## TG 20:2_36:4

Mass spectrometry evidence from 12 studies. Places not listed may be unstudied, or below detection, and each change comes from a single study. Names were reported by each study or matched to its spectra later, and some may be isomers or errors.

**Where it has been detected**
• blood plasma (Homo sapiens)	3 studies
• liver (Mus musculus)	2 studies
• blood serum (Homo sapiens)	1 study
• umbilical cord blood plasma (Homo sapiens)	1 study
• MCF-7 cells (Homo sapiens)	1 study
• T-47D cells (Homo sapiens)	1 study
• A549 cells (Homo sapiens)	1 study
• liver tumor (Mus musculus)	1 study
• white adipose tissue (Myotis lucifugus)	1 study

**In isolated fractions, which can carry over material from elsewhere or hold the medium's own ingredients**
• SH-SY5Y cells, endolysosomes (Homo sapiens)	1 study

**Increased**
• TLR2 ligand (48 h) vs no ligand, both preloaded with acetylated LDL — bone marrow-derived macrophages from male C57BL/6J mice — 2x (n=4)
• TLR3 ligand (48 h) vs no ligand, both preloaded with acetylated LDL — bone marrow-derived macrophages from male C57BL/6J mice — 4.9x (n=4)
• TLR4 ligand (48 h) vs no ligand, both preloaded with acetylated LDL — bone marrow-derived macrophages from male C57BL/6J mice — 7.2x (n=4)
• TLR7 ligand (48 h) vs no ligand, both preloaded with acetylated LDL — bone marrow-derived macrophages from male C57BL/6J mice — 8.2x (n=4)
• TLR9 ligand (48 h) vs no ligand, both preloaded with acetylated LDL — bone marrow-derived macrophages from male C57BL/6J mice — 2.3x (n=4)
• high fat diet vs control diet, both PBS injected — liver of adult male C57BL/6N mice — 3.2x (n=4)
• giredestrant plus palbociclib (7 days) vs DMSO — human MCF-7 breast cancer cells — 3x (n=4)